Whole-cell proteome of human HEK293 cells, untreated and after amino acid withdrawal (1 to 397 of 5959)

Human HEK293 cells, an embryonic kidney-derived line, were grown in serum-containing DMEM and either left untreated or moved to medium lacking amino acids for 12 hours. Removing amino acids inactivates mTOR and switches on macroautophagy, which delivers cytoplasm and membrane organelles to lysosomes for degradation. Whole-cell lysates from both conditions were analysed together by data-independent acquisition to estimate how much of each protein the cells contain.

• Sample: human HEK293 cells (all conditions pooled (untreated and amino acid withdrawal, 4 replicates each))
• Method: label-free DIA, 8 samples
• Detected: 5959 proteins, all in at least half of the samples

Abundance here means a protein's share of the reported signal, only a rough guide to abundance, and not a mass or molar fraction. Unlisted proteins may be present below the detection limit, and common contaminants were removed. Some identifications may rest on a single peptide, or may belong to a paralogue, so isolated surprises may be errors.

• H2AC21 – Histone H2A type 2-B [27000 ppm]
• PPIA – Peptidyl-prolyl cis-trans isomerase A [21000 ppm]
• HSPA8 – Heat shock cognate 71 kDa protein [16000 ppm]
• YWHAE – 14-3-3 protein epsilon [13000 ppm]
• H2AC20/H2AC18 – Histone H2A type 2-C [12000 ppm]
• HSPA1B – Heat shock 70 kDa protein 1B [7900 ppm]
• ACTG1 – Actin, cytoplasmic 2 [7800 ppm]
• TUBB4B – Tubulin beta-4B chain [7700 ppm]
• TUBA1C – Tubulin alpha-1C chain [7300 ppm]
• GAPDH – Glyceraldehyde-3-phosphate dehydrogenase [7300 ppm]
• EEF1A1/EEF1A1P5 – Elongation factor 1-alpha 1 [6900 ppm]
• LDHB – L-lactate dehydrogenase B chain [6400 ppm]
• RPS27A – Ubiquitin-ribosomal protein eS31 fusion protein [6200 ppm]
• TXN – Thioredoxin [6000 ppm]
• HSP90AB1 – Heat shock protein HSP 90-beta [5700 ppm]
• H2BC26 – Histone H2B type 3-B [5500 ppm]
• HSP90AA1 – Heat shock protein HSP 90-alpha [5400 ppm]
• H2BC1 – Histone H2B type 1-A [5200 ppm]
• PRDX1 – Peroxiredoxin-1 [5200 ppm]
• ENO1 – Alpha-enolase [4800 ppm]
• ALDOA – Fructose-bisphosphate aldolase A [4600 ppm]
• CKB – Creatine kinase B-type [4500 ppm]
• EEF2 – Elongation factor 2 [4500 ppm]
• TPI1 – Triosephosphate isomerase [4200 ppm]
• TUBB – Tubulin beta chain [4000 ppm]
• HNRNPD – Heterogeneous nuclear ribonucleoprotein D0 [4000 ppm]
• HNRNPA2B1 – Heterogeneous nuclear ribonucleoproteins A2/B1 [3900 ppm]
• HNRNPA1 – Heterogeneous nuclear ribonucleoprotein A1 [3800 ppm]
• LDHA – L-lactate dehydrogenase A chain [3800 ppm]
• HSPE1 – 10 kDa heat shock protein, mitochondrial [3700 ppm]
• HNRNPC – Heterogeneous nuclear ribonucleoproteins C1/C2 [3700 ppm]
• VIM – Vimentin [3700 ppm]
• RPL4 – Large ribosomal subunit protein uL4 [3500 ppm]
• MIF – Macrophage migration inhibitory factor [3500 ppm]
• RPS8 – Small ribosomal subunit protein eS8 [3500 ppm]
• NCL – Nucleolin [3500 ppm]
• RPS28 – Small ribosomal subunit protein eS28 [3400 ppm]
• HNRNPK – Heterogeneous nuclear ribonucleoprotein K [3300 ppm]
• RPL27A – Large ribosomal subunit protein uL15 [3300 ppm]
• HSPD1 – 60 kDa heat shock protein, mitochondrial [3200 ppm]
• RAN – GTP-binding nuclear protein Ran [3000 ppm]
• H2BC12/H2BC12L/H2BC4 – Histone H2B type 1-K [3000 ppm]
• HNRNPU – Heterogeneous nuclear ribonucleoprotein U [2900 ppm]
• NME1 – Nucleoside diphosphate kinase A [2900 ppm]
• RPL6 – Large ribosomal subunit protein eL6 [2800 ppm]
• PA2G4 – Proliferation-associated protein 2G4 [2600 ppm]
• RPS3 – Small ribosomal subunit protein uS3 [2600 ppm]
• RPL22 – Large ribosomal subunit protein eL22 [2600 ppm]
• CFL1 – Cofilin-1 [2600 ppm]
• HNRNPM – Heterogeneous nuclear ribonucleoprotein M [2500 ppm]
• NPM1 – Nucleophosmin [2500 ppm]
• ACTA1 – Actin, alpha skeletal muscle [2500 ppm]
• RPL7A – Large ribosomal subunit protein eL8 [2500 ppm]
• RPS9 – Small ribosomal subunit protein uS4 [2500 ppm]
• RPS12 – Small ribosomal subunit protein eS12 [2400 ppm]
• PGK1 – Phosphoglycerate kinase 1 [2400 ppm]
• PFN1 – Profilin-1 [2400 ppm]
• SRSF4 – Serine/arginine-rich splicing factor 4 [2300 ppm]
• RPL13 – Large ribosomal subunit protein eL13 [2300 ppm]
• DDX3X – ATP-dependent RNA helicase DDX3X [2300 ppm]
• RPL18 – Large ribosomal subunit protein eL18 [2300 ppm]
• DDX39B – Spliceosome RNA helicase DDX39B [2200 ppm]
• H4C1 – Histone H4 [2200 ppm]
• YBX1 – Y-box-binding protein 1 [2200 ppm]
• RPL7 – Large ribosomal subunit protein uL30 [2200 ppm]
• EIF4A1 – Eukaryotic initiation factor 4A-I [2100 ppm]
• TUBA4A – Tubulin alpha-4A chain [2100 ppm]
• RPSA – Small ribosomal subunit protein uS2 [2100 ppm]
• PCBP2 – Poly(rC)-binding protein 2 [2100 ppm]
• EEF1G – Elongation factor 1-gamma [2100 ppm]
• NEFM – Neurofilament medium polypeptide [2100 ppm]
• CCT6A – T-complex protein 1 subunit zeta [2000 ppm]
• CA2 – Carbonic anhydrase 2 [2000 ppm]
• PKM – Pyruvate kinase PKM [2000 ppm]
• PTGES3 – Prostaglandin E synthase 3 [2000 ppm]
• XPNPEP3 – Xaa-Pro aminopeptidase 3 [2000 ppm]
• PGAM1 – Phosphoglycerate mutase 1 [2000 ppm]
• RPS7 – Small ribosomal subunit protein eS7 [1900 ppm]
• EEF1B2 – Elongation factor 1-beta [1900 ppm]
• TRIM28 – Transcription intermediary factor 1-beta [1900 ppm]
• RPS3A – Small ribosomal subunit protein eS1 [1900 ppm]
• RPL12 – Large ribosomal subunit protein uL11 [1900 ppm]
• RPS19 – Small ribosomal subunit protein eS19 [1900 ppm]
• TAGLN2 – Transgelin-2 [1800 ppm]
• PRDX6 – Peroxiredoxin-6 [1800 ppm]
• FAU – Ubiquitin-like FUBI-ribosomal protein eS30 fusion protein [1800 ppm]
• CCT8 – T-complex protein 1 subunit theta [1800 ppm]
• RPL11 – Large ribosomal subunit protein uL5 [1700 ppm]
• RPLP2 – Large ribosomal subunit protein P2 [1700 ppm]
• HMGB1 – High mobility group protein B1 [1700 ppm]
• C1QBP – Complement component 1 Q subcomponent-binding protein, mitochondrial [1600 ppm]
• SRSF1 – Serine/arginine-rich splicing factor 1 [1600 ppm]
• ATP5F1B – ATP synthase F(1) complex subunit beta, mitochondrial [1600 ppm]
• NONO – Non-POU domain-containing octamer-binding protein [1600 ppm]
• UBA1 – Ubiquitin-like modifier-activating enzyme 1 [1600 ppm]
• HNRNPR – Heterogeneous nuclear ribonucleoprotein R [1600 ppm]
• RPLP0 – Large ribosomal subunit protein uL10 [1600 ppm]
• RPL27 – Large ribosomal subunit protein eL27 [1600 ppm]
• RPL15 – Large ribosomal subunit protein eL15 [1500 ppm]
• SLC25A5 – ADP/ATP translocase 2 [1500 ppm]
• RPL35A – Large ribosomal subunit protein eL33 [1400 ppm]
• CCT4 – T-complex protein 1 subunit delta [1400 ppm]
• EIF5A – Eukaryotic translation initiation factor 5A-1 [1400 ppm]
• RPS13 – Small ribosomal subunit protein uS15 [1400 ppm]
• RPL26 – Large ribosomal subunit protein uL24 [1400 ppm]
• ILF3 – Interleukin enhancer-binding factor 3 [1400 ppm]
• RPL18A – Large ribosomal subunit protein eL20 [1400 ppm]
• RACK1 – Small ribosomal subunit protein RACK1 [1400 ppm]
• STIP1 – Stress-induced-phosphoprotein 1 [1400 ppm]
• HSP90B1 – Endoplasmin [1400 ppm]
• RPS4X – Small ribosomal subunit protein eS4, X isoform [1400 ppm]
• RPL32 – Large ribosomal subunit protein eL32 [1400 ppm]
• RPL23A – Large ribosomal subunit protein uL23 [1400 ppm]
• ANP32B – Acidic leucine-rich nuclear phosphoprotein 32 family member B [1400 ppm]
• CLTC – Clathrin heavy chain 1 [1400 ppm]
• CCT7 – T-complex protein 1 subunit eta [1400 ppm]
• TBCA – Tubulin-specific chaperone A [1400 ppm]
• HNRNPAB – Heterogeneous nuclear ribonucleoprotein A/B [1400 ppm]
• SFPQ – Splicing factor, proline- and glutamine-rich [1400 ppm]
• SRSF3 – Serine/arginine-rich splicing factor 3 [1400 ppm]
• NAP1L1 – Nucleosome assembly protein 1-like 1 [1400 ppm]
• DDX17 – Probable ATP-dependent RNA helicase DDX17 [1300 ppm]
• YWHAB – 14-3-3 protein beta/alpha [1300 ppm]
• RPL36 – Large ribosomal subunit protein eL36 [1300 ppm]
• RPS25 – Small ribosomal subunit protein eS25 [1300 ppm]
• RPL5 – Large ribosomal subunit protein uL18 [1300 ppm]
• SYNCRIP – Heterogeneous nuclear ribonucleoprotein Q [1300 ppm]
• CCT3 – T-complex protein 1 subunit gamma [1300 ppm]
• NME2P1 – Putative nucleoside diphosphate kinase [1300 ppm]
• GLO1 – Lactoylglutathione lyase [1300 ppm]
• MTHFD1 – C-1-tetrahydrofolate synthase, cytoplasmic [1300 ppm]
• H3C1/H3-3A/H3-4/… – Histone H3.1 [1300 ppm]
• HNRNPH1 – Heterogeneous nuclear ribonucleoprotein H [1300 ppm]
• PSMA1 – Proteasome subunit alpha type-1 [1300 ppm]
• GTF3C4 – General transcription factor 3C polypeptide 4 [1300 ppm]
• RBMX – RNA-binding motif protein, X chromosome [1300 ppm]
• MDH2 – Malate dehydrogenase, mitochondrial [1300 ppm]
• HSPA5 – Endoplasmic reticulum chaperone BiP [1300 ppm]
• FLNA – Filamin-A [1200 ppm]
• SSB – Lupus La protein [1200 ppm]
• SET – Protein SET [1200 ppm]
• PABPC1 – Polyadenylate-binding protein 1 [1200 ppm]
• RPL17 – Large ribosomal subunit protein uL22 [1200 ppm]
• NASP – Nuclear autoantigenic sperm protein [1200 ppm]
• RPS21 – Small ribosomal subunit protein eS21 [1200 ppm]
• EIF4A2 – Eukaryotic initiation factor 4A-II [1200 ppm]
• STMN1 – Stathmin [1200 ppm]
• PCBP1 – Poly(rC)-binding protein 1 [1200 ppm]
• NME2 – Nucleoside diphosphate kinase B [1200 ppm]
• RPS2 – Small ribosomal subunit protein uS5 [1200 ppm]
• DDX5 – Probable ATP-dependent RNA helicase DDX5 [1200 ppm]
• RPL13A – Large ribosomal subunit protein uL13 [1200 ppm]
• RPLP1 – Large ribosomal subunit protein P1 [1200 ppm]
• TCP1 – T-complex protein 1 subunit alpha [1200 ppm]
• GPI – Glucose-6-phosphate isomerase [1100 ppm]
• CACYBP – Calcyclin-binding protein [1100 ppm]
• HNRNPDL – Heterogeneous nuclear ribonucleoprotein D-like [1100 ppm]
• HNRNPL – Heterogeneous nuclear ribonucleoprotein L [1100 ppm]
• HNRNPA3 – Heterogeneous nuclear ribonucleoprotein A3 [1100 ppm]
• DHX9 – ATP-dependent RNA helicase A [1100 ppm]
• AHCY – Adenosylhomocysteinase [1100 ppm]
• FSCN1 – Fascin [1100 ppm]
• SERBP1 – SERPINE1 mRNA-binding protein 1 [1100 ppm]
• IGF2BP1 – Insulin-like growth factor 2 mRNA-binding protein 1 [1100 ppm]
• RPL35 – Large ribosomal subunit protein uL29 [1100 ppm]
• PCNA – Proliferating cell nuclear antigen [1100 ppm]
• G3BP1 – Ras GTPase-activating protein-binding protein 1 [1100 ppm]
• FBL – rRNA 2'-O-methyltransferase fibrillarin [1100 ppm]
• YWHAZ – 14-3-3 protein zeta/delta [1100 ppm]
• NEFL – Neurofilament light polypeptide [1100 ppm]
• SNRPD3 – Small nuclear ribonucleoprotein Sm D3 [1100 ppm]
• KHDRBS1 – KH domain-containing, RNA-binding, signal transduction-associated protein 1 [1100 ppm]
• RCC2 – Protein RCC2 [1100 ppm]
• RPS18 – Small ribosomal subunit protein uS13 [1100 ppm]
• KPNA2 – Importin subunit alpha-1 [1000 ppm]
• SNRPB/SNRPN – Small nuclear ribonucleoprotein-associated proteins B and B' [1000 ppm]
• FUS – RNA-binding protein FUS [1000 ppm]
• PPA1 – Inorganic pyrophosphatase [1000 ppm]
• H1-4 – Histone H1.4 [1000 ppm]
• SRSF7 – Serine/arginine-rich splicing factor 7 [1000 ppm]
• PDIA3 – Protein disulfide-isomerase A3 [1000 ppm]
• RPL10A – Large ribosomal subunit protein uL1 [1000 ppm]
• RBBP7 – Histone-binding protein RBBP7 [1000 ppm]
• XRCC5 – X-ray repair cross-complementing protein 5 [1000 ppm]
• RANBP1 – Ran-specific GTPase-activating protein [990 ppm]
• TPM3 – Tropomyosin alpha-3 chain [980 ppm]
• RPS6 – Small ribosomal subunit protein eS6 [980 ppm]
• NACA – Nascent polypeptide-associated complex subunit alpha, muscle-specific form [970 ppm]
• RPS20 – Small ribosomal subunit protein uS10 [970 ppm]
• PTBP1 – Polypyrimidine tract-binding protein 1 [970 ppm]
• ANP32A – Acidic leucine-rich nuclear phosphoprotein 32 family member A [970 ppm]
• RPS5 – Small ribosomal subunit protein uS7 [970 ppm]
• RPS14 – Small ribosomal subunit protein uS11 [970 ppm]
• RPL24 – Large ribosomal subunit protein eL24 [960 ppm]
• XRCC6 – X-ray repair cross-complementing protein 6 [960 ppm]
• HSPA9 – Stress-70 protein, mitochondrial [950 ppm]
• RPL21 – Large ribosomal subunit protein eL21 [940 ppm]
• PRPS1 – Ribose-phosphate pyrophosphokinase 1 [930 ppm]
• CBX5 – Chromobox protein homolog 5 [930 ppm]
• TKT – Transketolase [930 ppm]
• PAICS – Bifunctional phosphoribosylaminoimidazole carboxylase/phosphoribosylaminoimidazole succinocarboxamide synthetase [920 ppm]
• ATP5F1A – ATP synthase F(1) complex subunit alpha, mitochondrial [920 ppm]
• GART – Trifunctional purine biosynthetic protein adenosine-3 [920 ppm]
• CCT5 – T-complex protein 1 subunit epsilon [910 ppm]
• PDIA6 – Protein disulfide-isomerase A6 [910 ppm]
• PPIB – Peptidyl-prolyl cis-trans isomerase B [900 ppm]
• TRAP1 – Heat shock protein 75 kDa, mitochondrial [900 ppm]
• GSTP1 – Glutathione S-transferase P [900 ppm]
• MARCKS – Myristoylated alanine-rich C-kinase substrate [890 ppm]
• FKBP4 – Peptidyl-prolyl cis-trans isomerase FKBP4 [890 ppm]
• PARP1 – Poly [ADP-ribose] polymerase 1 [880 ppm]
• SUB1 – Activated RNA polymerase II transcriptional coactivator p15 [880 ppm]
• RPL9 – Large ribosomal subunit protein uL6 [880 ppm]
• MDH1 – Malate dehydrogenase, cytoplasmic [870 ppm]
• KHSRP – Far upstream element-binding protein 2 [870 ppm]
• RPL30 – Large ribosomal subunit protein eL30 [860 ppm]
• VCP – Transitional endoplasmic reticulum ATPase [860 ppm]
• RPS27 – Small ribosomal subunit protein eS27 [860 ppm]
• RPL10 – Large ribosomal subunit protein uL16 [860 ppm]
• ILF2 – Interleukin enhancer-binding factor 2 [850 ppm]
• RPL23 – Large ribosomal subunit protein uL14 [850 ppm]
• RUVBL1 – RuvB-like 1 [850 ppm]
• IMPDH2 – Inosine-5'-monophosphate dehydrogenase 2 [840 ppm]
• HINT1 – Adenosine 5'-monophosphoramidase HINT1 [840 ppm]
• ANXA2 – Annexin A2 [840 ppm]
• ZNF324 – Zinc finger protein 324A [820 ppm]
• SF3B2 – Splicing factor 3B subunit 2 [820 ppm]
• TKTL2 – Transketolase-like protein 2 [820 ppm]
• EIF2B5 – Translation initiation factor eIF2B subunit epsilon [820 ppm]
• H2AZ1/H2AZ2 – Histone H2A.Z [820 ppm]
• ST13 – Hsc70-interacting protein [810 ppm]
• ACTN4 – Alpha-actinin-4 [810 ppm]
• RAB15 – Ras-related protein Rab-15 [800 ppm]
• PHB1 – Prohibitin 1 [800 ppm]
• HNRNPF – Heterogeneous nuclear ribonucleoprotein F [800 ppm]
• FABP5 – Fatty acid-binding protein 5 [800 ppm]
• PSMA4 – Proteasome subunit alpha type-4 [790 ppm]
• PARK7 – Parkinson disease protein 7 [790 ppm]
• FUBP1 – Far upstream element-binding protein 1 [780 ppm]
• RPL31 – Large ribosomal subunit protein eL31 [770 ppm]
• YWHAG – 14-3-3 protein gamma [770 ppm]
• YWHAQ – 14-3-3 protein theta [760 ppm]
• PABPC4 – Polyadenylate-binding protein 4 [760 ppm]
• CSE1L – Exportin-2 [760 ppm]
• ACLY – ATP-citrate synthase [760 ppm]
• RPS15A – Small ribosomal subunit protein uS8 [750 ppm]
• AHNAK – Neuroblast differentiation-associated protein AHNAK [740 ppm]
• SRSF2 – Serine/arginine-rich splicing factor 2 [740 ppm]
• ANXA5 – Annexin A5 [740 ppm]
• CYCS – Cytochrome c [740 ppm]
• EIF4B – Eukaryotic translation initiation factor 4B [730 ppm]
• PSMA7 – Proteasome subunit alpha type-7 [730 ppm]
• UCHL1 – Ubiquitin carboxyl-terminal hydrolase isozyme L1 [730 ppm]
• PTBP2 – Polypyrimidine tract-binding protein 2 [730 ppm]
• LMNB1 – Lamin-B1 [730 ppm]
• CCT2 – T-complex protein 1 subunit beta [720 ppm]
• RUVBL2 – RuvB-like 2 [720 ppm]
• U2AF2 – Splicing factor U2AF 65 kDa subunit [720 ppm]
• EEF1D – Elongation factor 1-delta [720 ppm]
• TPM1 – Tropomyosin alpha-1 chain [720 ppm]
• CLIC1 – Chloride intracellular channel protein 1 [710 ppm]
• EIF6 – Eukaryotic translation initiation factor 6 [710 ppm]
• AK2 – Adenylate kinase 2, mitochondrial [710 ppm]
• PSMA6 – Proteasome subunit alpha type-6 [710 ppm]
• RPS29 – Small ribosomal subunit protein uS14 [700 ppm]
• PHGDH – D-3-phosphoglycerate dehydrogenase [700 ppm]
• CSTB – Cystatin-B [700 ppm]
• RPS11 – Small ribosomal subunit protein uS17 [700 ppm]
• RPS16 – Small ribosomal subunit protein uS9 [690 ppm]
• SNRPE – Small nuclear ribonucleoprotein E [690 ppm]
• EIF4G1 – Eukaryotic translation initiation factor 4 gamma 1 [690 ppm]
• PSMB1 – Proteasome subunit beta type-1 [680 ppm]
• PIN4 – Peptidyl-prolyl cis-trans isomerase NIMA-interacting 4 [680 ppm]
• RBM8A – RNA-binding protein 8A [680 ppm]
• SNRPA1 – U2 small nuclear ribonucleoprotein A' [670 ppm]
• DDX21 – Nucleolar RNA helicase 2 [670 ppm]
• USP9X – Ubiquitin carboxyl-terminal hydrolase 9X [660 ppm]
• KPNB1 – Importin subunit beta-1 [660 ppm]
• PFDN2 – Prefoldin subunit 2 [660 ppm]
• RPL29 – Large ribosomal subunit protein eL29 [660 ppm]
• SND1 – Staphylococcal nuclease domain-containing protein 1 [660 ppm]
• RNPS1 – RNA-binding protein with serine-rich domain 1 [660 ppm]
• HSPA4 – Heat shock 70 kDa protein 4 [650 ppm]
• FKBP1A – Peptidyl-prolyl cis-trans isomerase FKBP1A [650 ppm]
• CDK1 – Cyclin-dependent kinase 1 [650 ppm]
• HDGF – Hepatoma-derived growth factor [650 ppm]
• MAP4 – Microtubule-associated protein 4 [650 ppm]
• IPO4 – Importin-4 [650 ppm]
• MATR3 – Matrin-3 [640 ppm]
• UBE2M – NEDD8-conjugating enzyme Ubc12 [640 ppm]
• YWHAH – 14-3-3 protein eta [640 ppm]
• RPL8 – Large ribosomal subunit protein uL2 [640 ppm]
• PRKCSH – Glucosidase 2 subunit beta [640 ppm]
• CALR – Calreticulin [630 ppm]
• RBBP4 – Histone-binding protein RBBP4 [630 ppm]
• FYN – Tyrosine-protein kinase Fyn [630 ppm]
• SNRPD2 – Small nuclear ribonucleoprotein Sm D2 [620 ppm]
• RPS24 – Small ribosomal subunit protein eS24 [620 ppm]
• ACTR2 – Actin-related protein 2 [620 ppm]
• TRA2B – Transformer-2 protein homolog beta [620 ppm]
• EIF4H – Eukaryotic translation initiation factor 4H [610 ppm]
• TOMM70 – Mitochondrial import receptor subunit TOM70 [610 ppm]
• ETFA – Electron transfer flavoprotein subunit alpha, mitochondrial [610 ppm]
• PLS3 – Plastin-3 [610 ppm]
• RPL3 – Large ribosomal subunit protein uL3 [600 ppm]
• HDAC2 – Histone deacetylase 2 [600 ppm]
• EPRS1 – Bifunctional glutamate/proline--tRNA ligase [600 ppm]
• PSMA5 – Proteasome subunit alpha type-5 [600 ppm]
• EIF3G – Eukaryotic translation initiation factor 3 subunit G [600 ppm]
• VDAC1 – Non-selective voltage-gated ion channel VDAC1 [600 ppm]
• SLC25A3 – Solute carrier family 25 member 3 [590 ppm]
• TALDO1 – Transaldolase [590 ppm]
• FASN – Fatty acid synthase [590 ppm]
• BSG – Basigin [590 ppm]
• CBX3 – Chromobox protein homolog 3 [580 ppm]
• BUB3 – Mitotic checkpoint protein BUB3 [580 ppm]
• SSRP1 – FACT complex subunit SSRP1 [580 ppm]
• DEK – Protein DEK [580 ppm]
• ATP1A1 – Sodium/potassium-transporting ATPase subunit alpha-1 [580 ppm]
• GTF2I – General transcription factor II-I [580 ppm]
• LTA4H – Leukotriene A-4 hydrolase [570 ppm]
• PRDX2 – Peroxiredoxin-2 [570 ppm]
• NUDC – Nuclear migration protein nudC [570 ppm]
• PDLIM1 – PDZ and LIM domain protein 1 [570 ppm]
• HPRT1 – Hypoxanthine-guanine phosphoribosyltransferase [570 ppm]
• SNRNP70 – U1 small nuclear ribonucleoprotein 70 kDa [570 ppm]
• TARS1 – Threonine--tRNA ligase 1, cytoplasmic [570 ppm]
• MAT2A – S-adenosylmethionine synthase isoform type-2 [560 ppm]
• PTMA – Prothymosin alpha [560 ppm]
• NAP1L4 – Nucleosome assembly protein 1-like 4 [550 ppm]
• IPO5 – Importin-5 [550 ppm]
• HNRNPH2 – Heterogeneous nuclear ribonucleoprotein H2 [550 ppm]
• FEN1 – Flap endonuclease 1 [550 ppm]
• RTN4 – Reticulon-4 [540 ppm]
• KCTD12 – BTB/POZ domain-containing protein KCTD12 [540 ppm]
• RAC1 – Ras-related C3 botulinum toxin substrate 1 [530 ppm]
• PPP2R1A – Serine/threonine-protein phosphatase 2A 65 kDa regulatory subunit A alpha isoform [530 ppm]
• RPL19 – Large ribosomal subunit protein eL19 [530 ppm]
• BCLAF1 – Bcl-2-associated transcription factor 1 [530 ppm]
• PPM1G – Protein phosphatase 1G [530 ppm]
• NOLC1 – Nucleolar and coiled-body phosphoprotein 1 [520 ppm]
• FBLL1 – RNA 2'-O-methyltransferase FBLL1 [520 ppm, detected in 4 of 8]
• COX4I1 – Cytochrome c oxidase subunit 4 isoform 1, mitochondrial [520 ppm]
• MCM5 – DNA replication licensing factor MCM5 [520 ppm]
• ACP1 – Low molecular weight phosphotyrosine protein phosphatase [510 ppm]
• RAD23B – UV excision repair protein RAD23 homolog B [510 ppm]
• MAPRE1 – Microtubule-associated protein RP/EB family member 1 [510 ppm]
• PRPF19 – Pre-mRNA-processing factor 19 [510 ppm]
• SKP1 – S-phase kinase-associated protein 1 [510 ppm]
• YBX3 – Y-box-binding protein 3 [510 ppm]
• CTPS1 – CTP synthase 1 [500 ppm]
• RPS10 – Small ribosomal subunit protein eS10 [500 ppm]
• ELAVL1 – ELAV-like protein 1 [500 ppm]
• GMPS – GMP synthase [glutamine-hydrolyzing] [500 ppm]
• CEP164 – Centrosomal protein of 164 kDa [500 ppm]
• MYL6 – Myosin light polypeptide 6 [500 ppm]
• SRM – Spermidine synthase [500 ppm]
• PLEC – Plectin [500 ppm]
• SRSF6 – Serine/arginine-rich splicing factor 6 [500 ppm]
• RCC1 – Regulator of chromosome condensation [500 ppm]
• CAND1 – Cullin-associated NEDD8-dissociated protein 1 [500 ppm]
• MYH9 – Myosin-9 [500 ppm]
• SUPT16H – FACT complex subunit SPT16 [490 ppm]
• SNU13 – NHP2-like protein 1 [490 ppm]
• SRRM2 – Serine/arginine repetitive matrix protein 2 [490 ppm]
• CS – Citrate synthase, mitochondrial [490 ppm]
• GSTO1 – Glutathione S-transferase omega-1 [490 ppm]
• CAPRIN1 – Caprin-1 [490 ppm]
• DHX15 – ATP-dependent RNA helicase DHX15 [490 ppm]
• EZR – Ezrin [490 ppm]
• SF3B3 – Splicing factor 3B subunit 3 [480 ppm]
• PRKDC – DNA-dependent protein kinase catalytic subunit [480 ppm]
• OAT – Ornithine aminotransferase, mitochondrial [480 ppm]
• RPL34 – Large ribosomal subunit protein eL34 [480 ppm]
• ATIC – Bifunctional purine biosynthesis protein ATIC [470 ppm]
• EIF2S1 – Eukaryotic translation initiation factor 2 subunit 1 [470 ppm]
• EIF2S3 – Eukaryotic translation initiation factor 2 subunit 3 [470 ppm]
• CBR1 – Carbonyl reductase [NADPH] 1 [470 ppm]
• ELOB – Elongin-B [470 ppm]
• TUFM – Elongation factor Tu, mitochondrial [460 ppm]
• HSP90AA2P – Heat shock protein HSP 90-alpha A2 [460 ppm]
• EIF3D – Eukaryotic translation initiation factor 3 subunit D [460 ppm]
• NSUN2 – RNA cytosine C(5)-methyltransferase NSUN2 [460 ppm]
• U2AF1 – Splicing factor U2AF 35 kDa subunit [460 ppm]
• ARF1 – ADP-ribosylation factor 1 [460 ppm]
• CAPZA1 – F-actin-capping protein subunit alpha-1 [460 ppm]
• RBM3 – RNA-binding protein 3 [450 ppm]
• RSL1D1 – Ribosomal L1 domain-containing protein 1 [450 ppm]
• RAB35 – Ras-related protein Rab-35 [450 ppm]
• UBE2V2 – Ubiquitin-conjugating enzyme E2 variant 2 [450 ppm]
• PSMA3 – Proteasome subunit alpha type-3 [450 ppm]
• PDCD5 – Programmed cell death protein 5 [450 ppm]
• RHOA – Transforming protein RhoA [450 ppm]
• PAPSS1 – Bifunctional 3'-phosphoadenosine 5'-phosphosulfate synthase 1 [440 ppm]
• SARNP – SAP domain-containing ribonucleoprotein [440 ppm]
• TAF15 – TATA-binding protein-associated factor 2N [440 ppm]
• UBE2K – Ubiquitin-conjugating enzyme E2 K [440 ppm]

The most abundant proteins are those expected of a proliferating cultured line: core histones, chaperones such as HSPA8 and HSP90, glycolytic enzymes, actin and tubulins, ribosomal proteins and hnRNPs. EEF1A2 ranks above EEF1A1, but the two paralogs are nearly identical in sequence, so how signal is split between them is uncertain.